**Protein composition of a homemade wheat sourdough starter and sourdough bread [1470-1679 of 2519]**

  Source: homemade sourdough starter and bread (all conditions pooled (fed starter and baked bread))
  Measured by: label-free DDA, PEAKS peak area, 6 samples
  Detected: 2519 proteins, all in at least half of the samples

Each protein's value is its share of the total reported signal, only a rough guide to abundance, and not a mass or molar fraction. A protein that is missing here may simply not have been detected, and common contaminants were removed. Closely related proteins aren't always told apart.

| rank | gene name | description | matched species | share (ppm) | seen in |
| --- | --- | --- | --- | --- | --- |
| 1470 | LOC123452896 | Proteasome subunit beta | Hordeum vulgare | 9.5 | 6/6 |
| 1471 | LOC123444460 | Heat shock 70 kDa protein mitochondrial | Hordeum vulgare | 9.5 | 6/6 |
| 1472 | CFC21_097418 | Alanine--tRNA ligase | Triticum aestivum | 9.5 | 5/6 |
| 1473 | LOC123399858 | Uncharacterized protein | Hordeum vulgare | 9.5 | 5/6 |
| 1474 | VMA1 | V-type proton ATPase catalytic subunit A | Saccharomyces cerevisiae | 9.5 | 5/6 |
| 1475 | UGA1 | 4-aminobutyrate aminotransferase | Saccharomyces cerevisiae | 9.5 | 3/6 |
| 1476 | LOC123099269 | Alanine--tRNA ligase | Triticum aestivum | 9.5 | 5/6 |
| 1477 | LOC123436162 | Arf-GAP domain-containing protein | Hordeum vulgare | 9.4 | 6/6 |
| 1478 | CFC21_085423 | rRNA 2'-O-methyltransferase fibrillarin | Triticum aestivum | 9.4 | 5/6 |
| 1479 | CFC21_061476 | Uncharacterized protein | Triticum aestivum | 9.4 | 6/6 |
| 1480 | LOC123448252 | Alanine--tRNA ligase | Hordeum vulgare | 9.4 | 5/6 |
| 1481 | SAMS | S-adenosylmethionine synthase | Triticum aestivum | 9.4 | 5/6 |
| 1482 | LOC123191382 | methenyltetrahydrofolate cyclohydrolase | Triticum aestivum | 9.4 | 5/6 |
| 1483 | rplS | Large ribosomal subunit protein bL19 | Lactiplantibacillus plantarum | 9.4 | 3/6 |
| 1484 | CFC21_042218 | Single-stranded DNA binding protein Ssb-like OB fold domain-containing protein | Triticum aestivum | 9.3 | 6/6 |
| 1485 | WICANDRAFT_83880 | 60S ribosomal protein L13 | Wickerhamomyces anomalus | 9.3 | 4/6 |
| 1486 | CAMPLR22A2D_LOCUS4912 | Serine hydroxymethyltransferase | Triticum aestivum | 9.3 | 6/6 |
| 1487 | LOC123395219 | Homoserine dehydrogenase | Hordeum vulgare | 9.3 | 4/6 |
| 1488 | LOC123442870 | Guanosine nucleotide diphosphate dissociation inhibitor | Hordeum vulgare | 9.2 | 5/6 |
| 1489 | WICANDRAFT_84090 | AAA+ ATPase domain-containing protein | Wickerhamomyces anomalus | 9.2 | 6/6 |
| 1490 | AO440_004134 | 60S ribosomal protein L21-A | Candida glabrata | 9.2 | 3/6 |
| 1491 | HXK5 | Phosphotransferase | Hordeum vulgare | 9.2 | 6/6 |
| 1492 | CFC21_103813 | T-complex protein 1 subunit epsilon | Triticum aestivum | 9.2 | 6/6 |
| 1493 | gpmA2 | 2,3-bisphosphoglycerate-dependent phosphoglycerate mutase 2 | Lactiplantibacillus plantarum | 9.2 | 3/6 |
| 1494 | LOC123443873 | RRM domain-containing protein | Hordeum vulgare | 9.2 | 6/6 |
| 1495 | CFC21_037892 | MGS-like domain-containing protein | Triticum aestivum | 9.2 | 6/6 |
| 1496 | TDEL0C05260 | Vacuolar proton pump subunit B | Torulaspora delbrueckii | 9.2 | 6/6 |
| 1497 | WICANDRAFT_46446 | Vacuolar proton pump subunit B | Wickerhamomyces anomalus | 9.2 | 6/6 |
| 1498 | CFC21_033745 | PB1 domain-containing protein | Triticum aestivum | 9.1 | 5/6 |
| 1499 | LOC123442587 | PB1 domain-containing protein | Hordeum vulgare | 9.1 | 5/6 |
| 1500 | LOC123103069 | EF-hand domain-containing protein | Triticum aestivum | 9.1 | 4/6 |
| 1501 | CFC21_067930 | Citrate synthase | Triticum aestivum | 9.1 | 6/6 |
| 1502 | CAMPLR22A2D_LOCUS2816 | Uncharacterized protein | Triticum aestivum | 9.1 | 6/6 |
| 1503 | A0A3B6RH29 | Eukaryotic translation initiation factor 4C | Triticum aestivum | 9.1 | 6/6 |
| 1504 | LOC123052765 | ADP-ribosylation factor | Triticum aestivum | 9 | 4/6 |
| 1505 | TDEL0B04950 | peptidylprolyl isomerase | Torulaspora delbrueckii | 9 | 6/6 |
| 1506 | CFC21_013260 | 26S proteasome non-ATPase regulatory subunit 1 homolog | Triticum aestivum | 9 | 6/6 |
| 1507 | CFC21_095993 | Nucleosome assembly protein | Triticum aestivum | 9 | 6/6 |
| 1508 | WICANDRAFT_81385 | AAA+ ATPase domain-containing protein | Wickerhamomyces anomalus | 8.9 | 6/6 |
| 1509 | LOC123407370 | Predicted protein | Hordeum vulgare | 8.9 | 4/6 |
| 1510 | LOC123045995 | Glutaredoxin domain-containing protein | Triticum aestivum | 8.9 | 5/6 |
| 1511 | A0A8I6Z739 | Histone H4 | Hordeum vulgare | 8.9 | 3/6 |
| 1512 | LOC123137700 | S-adenosylmethionine synthase | Triticum aestivum | 8.9 | 5/6 |
| 1513 | LOC123424427 | dihydrolipoyllysine-residue succinyltransferase | Hordeum vulgare | 8.9 | 6/6 |
| 1514 | LOC123453007 | Predicted protein | Hordeum vulgare | 8.9 | 3/6 |
| 1515 | CFC21_037542 | AAA+ ATPase domain-containing protein | Triticum aestivum | 8.9 | 5/6 |
| 1516 | LOC123445467 | Uncharacterized protein | Hordeum vulgare | 8.9 | 6/6 |
| 1517 | CFC21_010687 | histidine--tRNA ligase | Triticum aestivum | 8.9 | 6/6 |
| 1518 | CFC21_018316 | Ubiquitin fusion degradation protein | Triticum aestivum | 8.8 | 5/6 |
| 1519 | RPT1 | 26S proteasome regulatory subunit 7 homolog | Saccharomyces cerevisiae | 8.8 | 4/6 |
| 1520 | HOP | Hsp70-Hsp90 organizing protein | Triticum aestivum | 8.8 | 6/6 |
| 1521 | LOC123411872 | Carbonic anhydrase | Hordeum vulgare | 8.8 | 6/6 |
| 1522 | CFC21_102289 | AB hydrolase-1 domain-containing protein | Triticum aestivum | 8.8 | 6/6 |
| 1523 | CFC21_102389 | Alanyl-transfer RNA synthetases family profile domain-containing protein | Triticum aestivum | 8.7 | 5/6 |
| 1524 | LOC123431494 | Protein transport protein Sec24-like | Hordeum vulgare | 8.7 | 3/6 |
| 1525 | CFC21_108142 | tuliposide A-converting enzyme | Triticum aestivum | 8.7 | 5/6 |
| 1526 | CFC21_084146 | ATP synthase subunit O mitochondrial | Triticum aestivum | 8.7 | 6/6 |
| 1527 | LOC123447464 | Glutamine synthetase | Hordeum vulgare | 8.7 | 4/6 |
| 1528 | CFC21_024606 | 3-hydroxyacyl-[acyl-carrier-protein] dehydratase | Triticum aestivum | 8.7 | 4/6 |
| 1529 | rplE | Large ribosomal subunit protein uL5 | Amylolactobacillus amylophilus | 8.7 | 3/6 |
| 1530 | WICANDRAFT_63928 | 60S ribosomal protein L20 | Wickerhamomyces anomalus | 8.6 | 4/6 |
| 1531 | DPS1 | Aspartate--tRNA ligase, cytoplasmic | Saccharomyces cerevisiae | 8.6 | 6/6 |
| 1532 | RPT3 | 26S proteasome regulatory subunit 6B homolog | Saccharomyces cerevisiae | 8.6 | 6/6 |
| 1533 | LOC123401345 | AAA+ ATPase domain-containing protein | Hordeum vulgare | 8.5 | 5/6 |
| 1534 | hir4 | Hypersensitive induced response protein 4 | Triticum aestivum | 8.5 | 3/6 |
| 1535 | LOC123424527 | Plasma membrane intrinsic protein | Hordeum vulgare | 8.5 | 5/6 |
| 1536 | CFC21_107034 | transketolase | Triticum aestivum | 8.5 | 5/6 |
| 1537 | LOC123072397 | Phosphotransferase | Triticum aestivum | 8.5 | 6/6 |
| 1538 | CFC21_010936 | VOC domain-containing protein | Triticum aestivum | 8.4 | 6/6 |
| 1539 | HYP2 | Eukaryotic translation initiation factor 5A-1 | Saccharomyces cerevisiae | 8.4 | 5/6 |
| 1540 | CAMPLR22A2D_LOCUS3046 | Thioredoxin domain-containing protein | Triticum aestivum | 8.4 | 6/6 |
| 1541 | WTM1 | Transcriptional modulator WTM1 | Saccharomyces cerevisiae | 8.4 | 6/6 |
| 1542 | CFC21_071286 | Glucose-1-phosphate adenylyltransferase | Triticum aestivum | 8.4 | 4/6 |
| 1543 | CFC21_040031 | Bifunctional inhibitor/plant lipid transfer protein/seed storage helical domain-containing protein | Triticum aestivum | 8.4 | 3/6 |
| 1544 | hir4 | Hypersensitive-induced reaction protein 4 | Hordeum vulgare | 8.3 | 3/6 |
| 1545 | LOC123104205 | Proton pump-interactor 1 | Triticum aestivum | 8.3 | 6/6 |
| 1546 | LOC123401205 | T-complex protein 1 subunit eta | Hordeum vulgare | 8.3 | 4/6 |
| 1547 | LOC123062066 | Poly [ADP-ribose] polymerase | Triticum aestivum | 8.3 | 5/6 |
| 1548 | ARG1 | Argininosuccinate synthase | Saccharomyces cerevisiae | 8.2 | 6/6 |
| 1549 | LOC123445371 | MGS-like domain-containing protein | Hordeum vulgare | 8.2 | 6/6 |
| 1550 | LOC123412381 | Leucine-rich repeat-containing N-terminal plant-type domain-containing protein | Hordeum vulgare | 8.2 | 5/6 |
| 1551 | LOC123426751 | Thioredoxin domain-containing protein | Hordeum vulgare | 8.2 | 6/6 |
| 1552 | COF1 | Cofilin | Saccharomyces cerevisiae | 8.2 | 5/6 |
| 1553 | LOC123411953 | transketolase | Hordeum vulgare | 8.1 | 4/6 |
| 1554 | TSA1 | Peroxiredoxin TSA1 | Saccharomyces cerevisiae | 8.1 | 6/6 |
| 1555 | A0A3B5YX86 | phenylalanine--tRNA ligase | Triticum aestivum | 8.1 | 5/6 |
| 1556 | LOC123448459 | W2 domain-containing protein | Hordeum vulgare | 8.1 | 6/6 |
| 1557 | CFC21_098094 | tyrosine--tRNA ligase | Triticum aestivum | 8.1 | 3/6 |
| 1558 | LOC123395224 | Transducin beta-like protein 2 | Hordeum vulgare | 8.1 | 6/6 |
| 1559 | LOC123452177 | Histone H2A | Hordeum vulgare | 8.1 | 4/6 |
| 1560 | LOC123429101 | Histone H2A | Hordeum vulgare | 8.1 | 4/6 |
| 1561 | CFC21_083208 | Coatomer subunit beta' | Triticum aestivum | 8.1 | 3/6 |
| 1562 | CFC21_060482 | UDP-glucose 6-dehydrogenase | Triticum aestivum | 8.1 | 4/6 |
| 1563 | CFC21_026897 | Peroxidase | Triticum aestivum | 8.1 | 6/6 |
| 1564 | CFC21_016067 | 30S ribosomal protein S3 chloroplastic | Triticum aestivum | 8 | 6/6 |
| 1565 | RPL3 | Large ribosomal subunit protein uL3 | Maudiozyma exigua | 8 | 5/6 |
| 1566 | LOC123044021 | ATP synthase subunit gamma mitochondrial | Triticum aestivum | 8 | 6/6 |
| 1567 | LOC123094889 | glutathione transferase | Triticum aestivum | 8 | 6/6 |
| 1568 | CFC21_067742 | Phytocyanin domain-containing protein | Triticum aestivum | 7.9 | 6/6 |
| 1569 | TaAQsd1 | alanine transaminase | Triticum aestivum | 7.9 | 6/6 |
| 1570 | LOC123447790 | Predicted protein | Hordeum vulgare | 7.9 | 3/6 |
| 1571 | GDH3 | Glutamate dehydrogenase | Maudiozyma exigua | 7.9 | 6/6 |
| 1572 | CFC21_079891 | MD-2-related lipid-recognition domain-containing protein | Triticum aestivum | 7.9 | 6/6 |
| 1573 | LOC123444382 | Malic enzyme | Hordeum vulgare | 7.8 | 6/6 |
| 1574 | rpsA | 30S ribosomal protein S1 | Lactiplantibacillus plantarum | 7.8 | 3/6 |
| 1575 | WICANDRAFT_75916 | 60S ribosomal protein L8 | Wickerhamomyces anomalus | 7.8 | 6/6 |
| 1576 | CFC21_074446 | rRNA N-glycosylase | Triticum aestivum | 7.8 | 3/6 |
| 1577 | LOC123407762 | Dolichyl-diphosphooligosaccharide--protein glycosyltransferase subunit 3 | Hordeum vulgare | 7.8 | 6/6 |
| 1578 | CFC21_051736 | SHSP domain-containing protein | Triticum aestivum | 7.8 | 5/6 |
| 1579 | CFC21_025600 | methylmalonate-semialdehyde dehydrogenase (CoA acylating) | Triticum aestivum | 7.7 | 4/6 |
| 1580 | VDAC1 | Mitochondrial outer membrane porin | Triticum aestivum | 7.7 | 6/6 |
| 1581 | CFC21_060136 | Uncharacterized protein | Triticum aestivum | 7.7 | 6/6 |
| 1582 | RPS31 | Ubiquitin-ribosomal protein eS31 fusion protein | Saccharomyces cerevisiae | 7.7 | 5/6 |
| 1583 | CFC21_083623 | ATP-dependent Clp protease proteolytic subunit | Triticum aestivum | 7.7 | 6/6 |
| 1584 | CFC21_076564 | phenylalanine--tRNA ligase | Triticum aestivum | 7.7 | 5/6 |
| 1585 | LOC123445169 | Dolichyl-diphosphooligosaccharide--protein glycosyltransferase subunit 2 | Hordeum vulgare | 7.7 | 6/6 |
| 1586 | CFC21_082417 | Calnexin | Triticum aestivum | 7.7 | 6/6 |
| 1587 | CFC21_070608 | Protein transport protein Sec24-like CEF | Triticum aestivum | 7.7 | 3/6 |
| 1588 | CFC21_076647 | Protein transport protein Sec24-like CEF | Triticum aestivum | 7.7 | 3/6 |
| 1589 | LOC123428076 | Predicted protein | Hordeum vulgare | 7.6 | 5/6 |
| 1590 | nad9 | 30 kDa subunit of complex I NADH dehydrogenase | Triticum aestivum | 7.6 | 6/6 |
| 1591 | TDEL0D06130 | Adenosylhomocysteinase | Torulaspora delbrueckii | 7.5 | 6/6 |
| 1592 | LOC123427304 | Predicted protein | Hordeum vulgare | 7.5 | 6/6 |
| 1593 | CFC21_005311 | Co-chaperone protein p23 | Triticum aestivum | 7.5 | 6/6 |
| 1594 | SER3 | D-3-phosphoglycerate dehydrogenase 1 | Saccharomyces cerevisiae | 7.5 | 6/6 |
| 1595 | CFC21_056506 | Alanine--tRNA ligase | Triticum aestivum | 7.5 | 5/6 |
| 1596 | fusA | Elongation factor G | Lactiplantibacillus plantarum | 7.5 | 4/6 |
| 1597 | CFC21_045488 | Bowman-Birk serine protease inhibitors family domain-containing protein | Triticum aestivum | 7.5 | 4/6 |
| 1598 | CFC21_005558 | acetylornithine transaminase | Triticum aestivum | 7.5 | 6/6 |
| 1599 | LOC123445302 | Predicted protein | Hordeum vulgare | 7.5 | 6/6 |
| 1600 | LOC123447463 | phosphoglucomutase (alpha-D-glucose-1 6-bisphosphate-dependent) | Hordeum vulgare | 7.4 | 6/6 |
| 1601 | LOC123395676 | Glucose-1-phosphate adenylyltransferase | Hordeum vulgare | 7.4 | 5/6 |
| 1602 | LOC123079875 | Sm domain-containing protein | Triticum aestivum | 7.4 | 6/6 |
| 1603 | LOC100037545 | eIF-(iso)4F 25 kDa subunit | Triticum aestivum | 7.4 | 6/6 |
| 1604 | CAMPLR22A2D_LOCUS2195 | Uncharacterized protein | Triticum aestivum | 7.4 | 3/6 |
| 1605 | CAM1 | Elongation factor 1-gamma 1 | Saccharomyces cerevisiae | 7.4 | 4/6 |
| 1606 | CFC21_072153 | Eukaryotic translation initiation factor 3 subunit E | Triticum aestivum | 7.4 | 6/6 |
| 1607 | LOC123440069 | Signal peptidase complex catalytic subunit SEC11 | Hordeum vulgare | 7.4 | 6/6 |
| 1608 | IPP1 | Inorganic pyrophosphatase | Saccharomyces cerevisiae | 7.4 | 6/6 |
| 1609 | PAB1 | Polyadenylate-binding protein, cytoplasmic and nuclear | Saccharomyces cerevisiae | 7.4 | 6/6 |
| 1610 | GDH3 | NADP-specific glutamate dehydrogenase 2 | Saccharomyces cerevisiae | 7.3 | 6/6 |
| 1611 | CFC21_057358 | Uncharacterized protein | Triticum aestivum | 7.3 | 6/6 |
| 1612 | CFC21_089786 | T-complex protein 1 subunit delta | Triticum aestivum | 7.3 | 6/6 |
| 1613 | LOC123407310 | Predicted protein | Hordeum vulgare | 7.3 | 6/6 |
| 1614 | CFC21_056496 | Adenylyl cyclase-associated protein | Triticum aestivum | 7.3 | 3/6 |
| 1615 | CFC21_112251 | Uncharacterized protein | Triticum aestivum | 7.3 | 6/6 |
| 1616 | hsp26.6 | Chloroplast small heat shock protein | Triticum aestivum | 7.3 | 5/6 |
| 1617 | CFC21_090732 | CCT-theta | Triticum aestivum | 7.3 | 4/6 |
| 1618 | LOC123443178 | HTH cro/C1-type domain-containing protein | Hordeum vulgare | 7.3 | 6/6 |
| 1619 | AO440_001303 | Alpha-1 4 glucan phosphorylase | Candida glabrata | 7.2 | 4/6 |
| 1620 | LOC123407602 | tyrosine--tRNA ligase | Hordeum vulgare | 7.2 | 3/6 |
| 1621 | hir1 | Hypersensitive-induced reaction protein 1 | Hordeum vulgare | 7.2 | 6/6 |
| 1622 | CFC21_096304 | Proteasome subunit alpha type | Triticum aestivum | 7.2 | 6/6 |
| 1623 | A0A3B6LJQ9 | homoserine dehydrogenase | Triticum aestivum | 7.2 | 4/6 |
| 1624 | CFC21_065843 | Aspartyl aminopeptidase | Triticum aestivum | 7.2 | 6/6 |
| 1625 | CFC21_012607 | MGS-like domain-containing protein | Triticum aestivum | 7.2 | 6/6 |
| 1626 | TDEL0C00330 | Ribosomal protein L10e/L16 domain-containing protein | Torulaspora delbrueckii | 7.2 | 5/6 |
| 1627 | CAMPLR22A2D_LOCUS2419 | Uncharacterized protein | Triticum aestivum | 7.2 | 6/6 |
| 1628 | RPL8B_1 | 60S ribosomal protein L8 | Maudiozyma exigua | 7.2 | 5/6 |
| 1629 | CFC21_078927 | Thioredoxin-like fold domain-containing protein | Triticum aestivum | 7.1 | 6/6 |
| 1630 | CAMPLR22A2D_LOCUS1640 | Uncharacterized protein | Triticum aestivum | 7.1 | 6/6 |
| 1631 | TDEL0A06800 | Histidine kinase/HSP90-like ATPase domain-containing protein | Torulaspora delbrueckii | 7.1 | 6/6 |
| 1632 | CFC21_100422 | Uncharacterized protein | Triticum aestivum | 7.1 | 6/6 |
| 1633 | TRX2 | Thioredoxin-2 | Saccharomyces cerevisiae | 7.1 | 4/6 |
| 1634 | CFC21_041095 | Ribosomal protein eL8/eL30/eS12/Gadd45 domain-containing protein | Triticum aestivum | 7 | 4/6 |
| 1635 | LOC123407386 | Predicted protein | Hordeum vulgare | 7 | 4/6 |
| 1636 | AO440_003505 | Heat shock protein 60 mitochondrial | Candida glabrata | 7 | 6/6 |
| 1637 | ARO4 | Phospho-2-dehydro-3-deoxyheptonate aldolase, tyrosine-inhibited | Saccharomyces cerevisiae | 7 | 6/6 |
| 1638 | CFC21_020123 | Importin N-terminal domain-containing protein | Triticum aestivum | 7 | 3/6 |
| 1639 | LOC123401680 | Peptidase M20 dimerisation domain-containing protein | Hordeum vulgare | 7 | 6/6 |
| 1640 | WICANDRAFT_36159 | ADP/ATP translocase | Wickerhamomyces anomalus | 7 | 4/6 |
| 1641 | AHP1 | Peroxiredoxin AHP1 | Saccharomyces cerevisiae | 6.9 | 4/6 |
| 1642 | LOC123044176 | H(+)-transporting two-sector ATPase | Triticum aestivum | 6.9 | 5/6 |
| 1643 | CFC21_022223 | Nop domain-containing protein | Triticum aestivum | 6.9 | 6/6 |
| 1644 | LOC123451209 | Ketol-acid reductoisomerase | Hordeum vulgare | 6.9 | 4/6 |
| 1645 | LOC123415038 | acetylornithine transaminase | Hordeum vulgare | 6.9 | 6/6 |
| 1646 | LOC123453025 | Dihydrolipoamide acetyltransferase component of pyruvate dehydrogenase complex | Hordeum vulgare | 6.9 | 6/6 |
| 1647 | CFC21_112124 | Non-specific lipid-transfer protein | Triticum aestivum | 6.9 | 6/6 |
| 1648 | LOC123051635 | Branched-chain-amino-acid aminotransferase | Triticum aestivum | 6.9 | 6/6 |
| 1649 | LYS9 | Saccharopine dehydrogenase [NADP(+), L-glutamate-forming] | Saccharomyces cerevisiae | 6.8 | 5/6 |
| 1650 | LOC123407790 | Aldose 1-epimerase | Hordeum vulgare | 6.8 | 3/6 |
| 1651 | CFC21_079259 | MOSC domain-containing protein | Triticum aestivum | 6.8 | 5/6 |
| 1652 | CFC21_098776 | enoyl-[acyl-carrier-protein] reductase (NADH) | Triticum aestivum | 6.8 | 3/6 |
| 1653 | CFC21_050877 | DUF6817 domain-containing protein | Triticum aestivum | 6.8 | 5/6 |
| 1654 | CFC21_108853 | glycerophosphodiester phosphodiesterase | Triticum aestivum | 6.8 | 5/6 |
| 1655 | VMA4 | V-type proton ATPase subunit E | Saccharomyces cerevisiae | 6.8 | 6/6 |
| 1656 | LOC123441193 | Uncharacterized protein | Hordeum vulgare | 6.8 | 3/6 |
| 1657 | CFC21_017569 | Aldose 1-epimerase | Triticum aestivum | 6.8 | 3/6 |
| 1658 | LOC123079048 | Malic enzyme | Triticum aestivum | 6.8 | 6/6 |
| 1659 | LOC123407784 | Ubiquitin-like modifier-activating enzyme 5 | Hordeum vulgare | 6.8 | 3/6 |
| 1660 | CFC21_097642 | GOLD domain-containing protein | Triticum aestivum | 6.7 | 4/6 |
| 1661 | LOC123400003 | Predicted protein | Hordeum vulgare | 6.7 | 5/6 |
| 1662 | LOC123409676 | Predicted protein | Hordeum vulgare | 6.7 | 5/6 |
| 1663 | A0A8I7B402 | NAD-dependent epimerase/dehydratase domain-containing protein | Hordeum vulgare | 6.6 | 5/6 |
| 1664 | LOC123426481 | Predicted protein | Hordeum vulgare | 6.6 | 6/6 |
| 1665 | LOC123047598 | Importin N-terminal domain-containing protein | Triticum aestivum | 6.6 | 3/6 |
| 1666 | CFC21_064773 | phenylalanine--tRNA ligase | Triticum aestivum | 6.6 | 5/6 |
| 1667 | CFC21_062980 | DUF6817 domain-containing protein | Triticum aestivum | 6.6 | 4/6 |
| 1668 | CFC21_040284 | Protein MEMO1 | Triticum aestivum | 6.6 | 5/6 |
| 1669 | LOC123090852 | Uncharacterized protein | Triticum aestivum | 6.6 | 5/6 |
| 1670 | LOC123400198 | phosphopyruvate hydratase | Hordeum vulgare | 6.6 | 6/6 |
| 1671 | CFC21_100648 | Cupin type-1 domain-containing protein | Triticum aestivum | 6.6 | 3/6 |
| 1672 | CFC21_012980 | acylaminoacyl-peptidase | Triticum aestivum | 6.5 | 4/6 |
| 1673 | CFC21_088036 | K Homology domain-containing protein | Triticum aestivum | 6.5 | 6/6 |
| 1674 | LOC123138938 | Acylamino-acid-releasing enzyme N-terminal domain-containing protein | Triticum aestivum | 6.5 | 4/6 |
| 1675 | CFC21_014483 | Ubiquitin-like domain-containing protein | Triticum aestivum | 6.5 | 5/6 |
| 1676 | A0A8I6WR45 | Proteasome endopeptidase complex | Hordeum vulgare | 6.5 | 5/6 |
| 1677 | CFC21_083532 | Elongation factor Tu | Triticum aestivum | 6.5 | 6/6 |
| 1678 | PET9 | ADP,ATP carrier protein 2 | Saccharomyces cerevisiae | 6.5 | 3/6 |
| 1679 | CFC21_097876 | Activator of Hsp90 ATPase AHSA1-like N-terminal domain-containing protein | Triticum aestivum | 6.4 | 5/6 |